**SH3YL1 – SH3 domain-containing YSC84-like protein 1 in Homo sapiens [Q96HL8]**

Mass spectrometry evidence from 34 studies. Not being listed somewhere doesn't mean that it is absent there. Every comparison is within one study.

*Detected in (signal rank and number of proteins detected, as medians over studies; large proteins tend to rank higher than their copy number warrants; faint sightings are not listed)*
urothelial cells (Homo sapiens with BK polyomavirus) — rank 2900 of 7500 (1 study)
urothelial cells — rank 3100 of 7500 (1 study)
OE19 cells — rank 2200 of 3200 (1 study)
colon goblet cells — rank 3300 of 6800 (1 study)
SW1463 cells — rank 4000 of 8600 (1 study)
breast tumor — rank 3600 of 6700 (1 study)
pancreas — rank 3300 of 5400 (2 studies, 2600 to 4000)
colon organoids — rank 3900 of 7500 (1 study)
intestinal organoid monolayers (Homo sapiens with microbial community) — rank 3800 of 6300 (1 study)
transplanted colon organoids — rank 4000 of 6700 (1 study)
low-grade serous ovarian carcinoma cell lines — rank 3700 of 5500 (1 study)
exocrine pancreas — rank 4100 of 6700 (1 study)
HaCaT cells — rank 4300 of 6800 (2 studies, 2500 to 6100)
colorectal tumor — rank 4700 of 8000 (2 studies, 3700 to 5800)
prostate cancer organoids — rank 4500 of 7100 (1 study)
Calu-3 cells (Homo sapiens with Severe acute respiratory syndrome coronavirus 2) — rank 4700 of 7500 (2 studies, 4600 to 4800)
kidney cortex — rank 4300 of 6200 (1 study)
kidney — rank 4400 of 6400 (1 study)
skin organoid epidermis — rank 4700 of 7100 (1 study)
kidney tubulointerstitium — rank 4700 of 6800 (1 study)
LS1034 cells — rank 5100 of 7900 (1 study)
SNU-C5 cells — rank 5200 of 8000 (1 study)
SNU-C5 cells (Homo sapiens with Escherichia coli) — rank 5700 of 9100 (1 study)
MCF7 cells — rank 5600 of 8300 (2 studies, 5200 to 6100)

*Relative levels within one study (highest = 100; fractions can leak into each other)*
LCC2 cells 100, HCC70 cells 95, SK-BR-3 cells 88, MCF7 cells 72, down to HCC1187 cells 38
T47D cells 100, HCC1143 cells 94, HCC38 cells 80, MCF7 cells 65, down to HCC1419 cells 34
SUM185PE cells 100, MDA-MB-453 cells 96, MDA-MB-468 cells 68, HCC2157 cells 64, down to BT-549 cells 42

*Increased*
neoplastic parenchyma vs histologically healthy acinar parenchyma, in microdissected parenchymal regions of pancreas from pancreatic ductal adenocarcinoma patients: 1.6x (n=9)
long-term estrogen deprivation vs parental regular medium, in human MCF7 breast cancer cells: 1.9x (n=3)
2% DMSO vs N2B27 medium without DMSO, in human naive pluripotent stem cells differentiated in 2D culture toward trophectoderm: 2x
1 nM R1881 for 28 h vs DMSO, in human VCaP prostate cancer cells after 2 days in hormone-deprived medium: 3.4x (n=3)

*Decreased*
22Rv1 prostate cancer cells vs benign RWPE-1 cells, both in MEM, in human 22Rv1 prostate cancer cells vs human RWPE-1 benign prostate epithelial cells: quantified only in RWPE-1 MEM (n=3)
ancestral SARS-CoV-2 (7 days) vs UV-inactivated ancestral virus, in human Calu-3 lung adenocarcinoma cells: 1.5x (n=3)
ancestral SARS-CoV-2 (7 days) vs not infected, in human Calu-3 lung adenocarcinoma cells: 1.5x (n=3)
alpha variant SARS-CoV-2 (7 days) vs not infected, in human Calu-3 lung adenocarcinoma cells: 1.4x (n=3)
LNCaP prostate cancer cells vs benign RWPE-1 cells, both in MEM, in human LNCaP prostate cancer cells vs human RWPE-1 benign prostate epithelial cells: quantified only in RWPE-1 MEM (n=3)
large cell neuroendocrine carcinoma vs adenocarcinoma, in early-stage non-small cell lung cancer tumours: 1.4x (n=10)
PC3 prostate cancer cells vs benign RWPE-1 cells, both in MEM, in human PC3 prostate cancer cells vs human RWPE-1 benign prostate epithelial cells: 5.4x (n=3)
KSFM vs MEM culture medium in RWPE-1 cells, in human RWPE-1 benign prostate epithelial cells: 1.6x (n=3)